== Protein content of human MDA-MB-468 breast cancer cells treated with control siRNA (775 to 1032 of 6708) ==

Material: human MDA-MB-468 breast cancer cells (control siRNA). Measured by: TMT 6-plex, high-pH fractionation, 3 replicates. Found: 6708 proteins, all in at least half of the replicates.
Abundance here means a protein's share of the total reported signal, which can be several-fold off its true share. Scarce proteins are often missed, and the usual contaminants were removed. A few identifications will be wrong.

* GLRX3 Glutaredoxin-3  300 ppm
* CYRIB CYFIP-related Rac1 interactor B  300 ppm
* ATXN10 Ataxin-10  300 ppm
* SUCLG2 Succinate--CoA ligase [GDP-forming] subunit beta, mitochondrial  300 ppm
* CYB5R3 NADH-cytochrome b5 reductase 3  300 ppm
* TMPO Lamina-associated polypeptide 2, isoform alpha  300 ppm
* RPL21 Large ribosomal subunit protein eL21  300 ppm
* ACAD9 Complex I assembly factor ACAD9, mitochondrial  300 ppm
* BTF3 Transcription factor BTF3  300 ppm
* TBCA Tubulin-specific chaperone A  300 ppm
* CALU Calumenin  300 ppm
* PRRC2A Protein PRRC2A  300 ppm
* ATAD3A ATPase family AAA domain-containing protein 3A  300 ppm
* S100A8 Protein S100-A8  290 ppm
* PDLIM5 PDZ and LIM domain protein 5  290 ppm
* RAB5C Ras-related protein Rab-5C  290 ppm
* COX4I1 Cytochrome c oxidase subunit 4 isoform 1, mitochondrial  290 ppm
* CKMT1A Creatine kinase U-type, mitochondrial  290 ppm
* TRIM29 Tripartite motif-containing protein 29  290 ppm
* OPA1 Dynamin-like GTPase OPA1, mitochondrial  290 ppm
* MARCKSL1 MARCKS-related protein  290 ppm
* RIF1 Telomere-associated protein RIF1  290 ppm
* GNL3 Guanine nucleotide-binding protein-like 3  290 ppm
* RBM25 RNA-binding protein 25  290 ppm
* NAPG Gamma-soluble NSF attachment protein  290 ppm
* CD2AP CD2-associated protein  290 ppm
* PSMD6 26S proteasome non-ATPase regulatory subunit 6  290 ppm
* FUBP3 Far upstream element-binding protein 3  290 ppm
* PLAA Phospholipase A-2-activating protein  290 ppm
* LASP1 LIM and SH3 domain protein 1  290 ppm
* PAPSS1 Bifunctional 3'-phosphoadenosine 5'-phosphosulfate synthase 1  290 ppm
* IPO7 Importin-7  290 ppm
* ZC3H15 Zinc finger CCCH domain-containing protein 15  290 ppm
* SERPINB1 Leukocyte elastase inhibitor  290 ppm
* PAFAH1B1 Platelet-activating factor acetylhydrolase IB subunit beta  290 ppm
* EML4 Echinoderm microtubule-associated protein-like 4  290 ppm
* UQCRC1 Cytochrome b-c1 complex subunit 1, mitochondrial  290 ppm
* TNPO1 Transportin-1  290 ppm
* NOMO1 Nodal modulator 1  290 ppm
* SLC25A24 Mitochondrial adenyl nucleotide antiporter SLC25A24  290 ppm
* MAGED2 Melanoma-associated antigen D2  290 ppm
* KPNA6 Importin subunit alpha-7  290 ppm
* PSMA2 Proteasome subunit alpha type-2  290 ppm
* RPL38 Large ribosomal subunit protein eL38  290 ppm
* HBS1L HBS1-like protein  290 ppm
* SEC24C Protein transport protein Sec24C  280 ppm
* ESYT1 Extended synaptotagmin-1  280 ppm
* FEN1 Flap endonuclease 1  280 ppm
* PPP2CB Serine/threonine-protein phosphatase 2A catalytic subunit beta isoform  280 ppm
* CRYZ Quinone oxidoreductase  280 ppm
* PSAP Saposin-D  280 ppm
* ANK3 Ankyrin-3  280 ppm
* COMT Catechol O-methyltransferase  280 ppm
* SAR1A Small COPII coat GTPase SAR1A  280 ppm
* VBP1 Prefoldin subunit 3  280 ppm
* TOMM40 Mitochondrial import receptor subunit TOM40 homolog  280 ppm
* ELAVL1 ELAV-like protein 1  280 ppm
* DDX19A ATP-dependent RNA helicase DDX19A  280 ppm
* EIF3H Eukaryotic translation initiation factor 3 subunit H  280 ppm
* DDX27 Probable ATP-dependent RNA helicase DDX27  280 ppm
* NUP98 Nuclear pore complex protein Nup98-Nup96  280 ppm
* U2SURP U2 snRNP-associated SURP motif-containing protein  280 ppm
* RAB14 Ras-related protein Rab-14  280 ppm
* NUP155 Nuclear pore complex protein Nup155  280 ppm
* GDI1 Rab GDP dissociation inhibitor alpha  280 ppm
* CLINT1 Clathrin interactor 1  280 ppm
* SH3PXD2B SH3 and PX domain-containing protein 2B  280 ppm
* GAPVD1 GTPase-activating protein and VPS9 domain-containing protein 1  280 ppm
* LGALS3 Galectin-3  280 ppm
* RPS23 Small ribosomal subunit protein uS12  280 ppm
* UBE2L3 Ubiquitin-conjugating enzyme E2 L3  280 ppm
* IGF2R Cation-independent mannose-6-phosphate receptor  280 ppm
* USP9X Ubiquitin carboxyl-terminal hydrolase 9X  270 ppm
* PLXNB2 Plexin-B2  270 ppm
* PPP5C Serine/threonine-protein phosphatase 5  270 ppm
* SELENBP1 Methanethiol oxidase  270 ppm
* CORO1C Coronin-1C  270 ppm
* TNS3 Tensin-3  270 ppm
* EWSR1 RNA-binding protein EWS  270 ppm
* GEMIN5 Gem-associated protein 5  270 ppm
* PDAP1 28 kDa heat- and acid-stable phosphoprotein  270 ppm
* H1-2 Histone H1.2  270 ppm
* PRMT5 Protein arginine N-methyltransferase 5  270 ppm
* MTDH Protein LYRIC  270 ppm
* HK2 Hexokinase-2  270 ppm
* DHCR24 Delta(24)-sterol reductase  270 ppm
* PGLS 6-phosphogluconolactonase  270 ppm
* AP2M1 AP-2 complex subunit mu  270 ppm
* POLR2A DNA-directed RNA polymerase II subunit RPB1  270 ppm
* RAB3GAP2 Rab3 GTPase-activating protein non-catalytic subunit  270 ppm
* ABCF2 ATP-binding cassette sub-family F member 2  270 ppm
* H3BN98 40S ribosomal protein S15a  270 ppm
* DRG1 Developmentally-regulated GTP-binding protein 1  270 ppm
* YES1 Tyrosine-protein kinase Yes  270 ppm
* KDM1A Lysine-specific histone demethylase 1A  270 ppm
* USP7 Ubiquitin carboxyl-terminal hydrolase 7  270 ppm
* SOD2 Superoxide dismutase [Mn], mitochondrial  270 ppm
* RPS14 Small ribosomal subunit protein uS11  270 ppm
* SSBP1 Single-stranded DNA-binding protein, mitochondrial  270 ppm
* SDHB Succinate dehydrogenase [ubiquinone] iron-sulfur subunit, mitochondrial  270 ppm
* RCC1 Regulator of chromosome condensation  260 ppm
* SBDS Ribosome maturation protein SBDS  260 ppm
* ATP5F1C ATP synthase F(1) complex subunit gamma, mitochondrial  260 ppm
* ACTR1A Alpha-centractin  260 ppm
* PPT1 Palmitoyl-protein thioesterase 1  260 ppm
* TRA2B Transformer-2 protein homolog beta  260 ppm
* TWF2 Twinfilin-2  260 ppm
* TIMM44 Mitochondrial import inner membrane translocase subunit TIM44  260 ppm
* PSMB3 Proteasome subunit beta type-3  260 ppm
* AGL Glycogen debranching enzyme  260 ppm
* NOP2 28S rRNA (cytosine(4447)-C(5))-methyltransferase  260 ppm
* AIMP2 Aminoacyl tRNA synthase complex-interacting multifunctional protein 2  260 ppm
* CPT2 Carnitine O-palmitoyltransferase 2, mitochondrial  260 ppm
* CARMIL1 F-actin-uncapping protein LRRC16A  260 ppm
* KIAA1217 Sickle tail protein homolog  260 ppm
* PLCB3 1-phosphatidylinositol 4,5-bisphosphate phosphodiesterase beta-3  260 ppm
* GRHPR Glyoxylate reductase/hydroxypyruvate reductase  260 ppm
* CPNE3 Copine-3  260 ppm
* ERLIN2 Erlin-2  260 ppm
* RTRAF RNA transcription, translation and transport factor protein  260 ppm
* AKR1A1 Aldo-keto reductase family 1 member A1  260 ppm
* PLS1 Plastin-1  260 ppm
* DBNL Drebrin-like protein  260 ppm
* RAB1B Ras-related protein Rab-1B  260 ppm
* LMAN2 Vesicular integral-membrane protein VIP36  260 ppm
* CC2D1A Coiled-coil and C2 domain-containing protein 1A  260 ppm
* PPP1R13L RelA-associated inhibitor  260 ppm
* TJP2 Tight junction protein 2  260 ppm
* TMOD3 Tropomodulin-3  260 ppm
* SART3 Spliceosome associated factor 3, U4/U6 recycling protein  260 ppm
* DKC1 H/ACA ribonucleoprotein complex subunit DKC1  260 ppm
* TCERG1 Transcription elongation regulator 1  260 ppm
* RAD23B UV excision repair protein RAD23 homolog B  260 ppm
* APEH Acylamino-acid-releasing enzyme  260 ppm
* CKB Creatine kinase B-type  260 ppm
* DDAH2 Putative hydrolase DDAH2  260 ppm
* ITGB1 Integrin beta-1  250 ppm
* NLN Neurolysin, mitochondrial  250 ppm
* PPP2R2A Serine/threonine-protein phosphatase 2A 55 kDa regulatory subunit B alpha isoform  250 ppm
* NACA Nascent polypeptide-associated complex subunit alpha, muscle-specific form  250 ppm
* RPS24 Small ribosomal subunit protein eS24  250 ppm
* MDC1 Mediator of DNA damage checkpoint protein 1  250 ppm
* UMPS Uridine 5'-monophosphate synthase  250 ppm
* EMC1 ER membrane protein complex subunit 1  250 ppm
* NIPSNAP2 Protein NipSnap homolog 2  250 ppm
* TRIP10 Cdc42-interacting protein 4  250 ppm
* APMAP Adipocyte plasma membrane-associated protein  250 ppm
* SYMPK Symplekin  250 ppm
* SNRPA U1 small nuclear ribonucleoprotein A  250 ppm
* CTNNB1 Catenin beta-1  250 ppm
* PITPNB Phosphatidylinositol transfer protein beta isoform  250 ppm
* S100A14 Protein S100-A14  250 ppm
* EPB41L1 Band 4.1-like protein 1  250 ppm
* PTGES3 Prostaglandin E synthase 3  250 ppm
* ITGB4 Integrin beta-4  250 ppm
* EIF3M Eukaryotic translation initiation factor 3 subunit M  250 ppm
* MAT2B Methionine adenosyltransferase 2 subunit beta  250 ppm
* CDC73 Parafibromin  250 ppm
* ALDH9A1 4-trimethylaminobutyraldehyde dehydrogenase  250 ppm
* ZC3H18 Zinc finger CCCH domain-containing protein 18  250 ppm
* UBR5 E3 ubiquitin-protein ligase UBR5  250 ppm
* DDX23 Probable ATP-dependent RNA helicase DDX23  250 ppm
* RAB6A Ras-related protein Rab-6A  250 ppm
* LUZP1 Leucine zipper protein 1  250 ppm
* VAT1 Synaptic vesicle membrane protein VAT-1 homolog  250 ppm
* ALDH3A2 Aldehyde dehydrogenase family 3 member A2  250 ppm
* DDX6 Probable ATP-dependent RNA helicase DDX6  250 ppm
* COPS2 COP9 signalosome complex subunit 2  250 ppm
* PSMD5 26S proteasome non-ATPase regulatory subunit 5  250 ppm
* APRT Adenine phosphoribosyltransferase  250 ppm
* BPNT1 3'(2'),5'-bisphosphate nucleotidase 1  250 ppm
* EDC4 Enhancer of mRNA-decapping protein 4  250 ppm
* SPTBN2 Spectrin beta chain, non-erythrocytic 2  250 ppm
* XPOT Exportin-T  250 ppm
* CHERP Calcium homeostasis endoplasmic reticulum protein  250 ppm
* SRSF7 Serine/arginine-rich splicing factor 7  240 ppm
* DNM1L Dynamin-1-like protein  240 ppm
* SCRIB Protein scribble homolog  240 ppm
* HP1BP3 Heterochromatin protein 1-binding protein 3  240 ppm
* NANS N-acetylneuraminate-9-phosphate synthase  240 ppm
* ICAM1 Intercellular adhesion molecule 1  240 ppm
* COPG2 Coatomer subunit gamma-2  240 ppm
* SWAP70 Switch-associated protein 70  240 ppm
* SEC22B Vesicle-trafficking protein SEC22b  240 ppm
* CYC1 Cytochrome c1, heme protein, mitochondrial  240 ppm
* SNX2 Sorting nexin-2  240 ppm
* BAZ1B Tyrosine-protein kinase BAZ1B  240 ppm
* TMED2 Transmembrane emp24 domain-containing protein 2  240 ppm
* MAP2K2 Dual specificity mitogen-activated protein kinase kinase 2  240 ppm
* NUP210 Nuclear pore membrane glycoprotein 210  240 ppm
* H0YHG0 DnaJ homolog subfamily C member 14  240 ppm
* GSTK1 Glutathione S-transferase kappa 1  240 ppm
* PDHX Pyruvate dehydrogenase protein X component, mitochondrial  240 ppm
* UBA6 Ubiquitin-like modifier-activating enzyme 6  240 ppm
* ACAT2 Acetyl-CoA acetyltransferase, cytosolic  240 ppm
* LIG1 DNA ligase 1  240 ppm
* PDS5A Sister chromatid cohesion protein PDS5 homolog A  240 ppm
* RRP12 RRP12-like protein  240 ppm
* SRI Sorcin  240 ppm
* NSDHL Sterol-4-alpha-carboxylate 3-dehydrogenase, decarboxylating  240 ppm
* ARHGDIB Rho GDP-dissociation inhibitor 2  240 ppm
* ATP6V1E1 V-type proton ATPase subunit E 1  240 ppm
* S100A13 Protein S100-A13  240 ppm
* FERMT2 Fermitin family homolog 2  240 ppm
* ARPC1B Actin-related protein 2/3 complex subunit 1B  240 ppm
* SRSF6 Serine/arginine-rich splicing factor 6  240 ppm
* ALYREF THO complex subunit 4  240 ppm
* LUC7L2 Putative RNA-binding protein Luc7-like 2  240 ppm
* ATP6V1B1 V-type proton ATPase subunit B, kidney isoform  240 ppm
* PSMB7 Proteasome subunit beta type-7  240 ppm
* TOR1AIP1 Torsin-1A-interacting protein 1  240 ppm
* AK1 Adenylate kinase isoenzyme 1  240 ppm
* COX5A Cytochrome c oxidase subunit 5A, mitochondrial  240 ppm
* RRM2 Ribonucleoside-diphosphate reductase subunit M2  240 ppm
* H1-0 Histone H1.0  240 ppm
* RPL36A 60S ribosomal protein L36a  240 ppm
* SMU1 WD40 repeat-containing protein SMU1  240 ppm
* PSMB1 Proteasome subunit beta type-1  240 ppm
* DCTN2 Dynactin subunit 2  240 ppm
* ATP5PO ATP synthase peripheral stalk subunit OSCP, mitochondrial  240 ppm
* PEDS1-UBE2V1 HCG2044781  240 ppm
* GOT1 Aspartate aminotransferase, cytoplasmic  240 ppm
* CPNE1 Copine-1  240 ppm
* RBM28 RNA-binding protein 28  240 ppm
* HDAC1 Histone deacetylase 1  230 ppm
* ITPA Inosine triphosphate pyrophosphatase  230 ppm
* PSMB2 Proteasome subunit beta type-2  230 ppm
* LRBA Lipopolysaccharide-responsive and beige-like anchor protein  230 ppm
* NSFL1C NSFL1 cofactor p47  230 ppm
* SRPRB Signal recognition particle receptor subunit beta  230 ppm
* H1-10 Histone H1.10  230 ppm
* RABGAP1 Rab GTPase-activating protein 1  230 ppm
* MOV10 Helicase MOV-10  230 ppm
* NUDCD1 NudC domain-containing protein 1  230 ppm
* LYPLA2 Acyl-protein thioesterase 2  230 ppm
* PSMB4 Proteasome subunit beta type-4  230 ppm
* CORO1B Coronin-1B  230 ppm
* PLIN2 Perilipin-2  230 ppm
* ARFGEF1 Brefeldin A-inhibited guanine nucleotide-exchange protein 1  230 ppm
* UBE2O (E3-independent) E2 ubiquitin-conjugating enzyme  230 ppm
* PRKACA cAMP-dependent protein kinase catalytic subunit alpha  230 ppm
* GIPC1 PDZ domain-containing protein GIPC1  230 ppm
* CDV3 Protein CDV3 homolog  230 ppm
* MMUT Methylmalonyl-CoA mutase, mitochondrial  230 ppm
* TNFAIP2 Tumor necrosis factor alpha-induced protein 2  230 ppm
* ACOT1 Acyl-coenzyme A thioesterase 1  230 ppm
* AP3D1 AP-3 complex subunit delta-1  230 ppm
* KPNA2 Importin subunit alpha-1  230 ppm
* EXOC2 Exocyst complex component 2  230 ppm
* SERPINB6 Serpin B6  230 ppm
* INF2 Inverted formin-2  230 ppm
* GCLC Glutamate--cysteine ligase catalytic subunit  230 ppm
* ARHGAP1 Rho GTPase-activating protein 1  230 ppm
* CCDC124 Coiled-coil domain-containing protein 124  230 ppm
* HINT2 Adenosine 5'-monophosphoramidase HINT2  230 ppm
* FAM50A Protein FAM50A  230 ppm
* ARPC4 Actin-related protein 2/3 complex subunit 4  230 ppm
* RAB8A Ras-related protein Rab-8A  230 ppm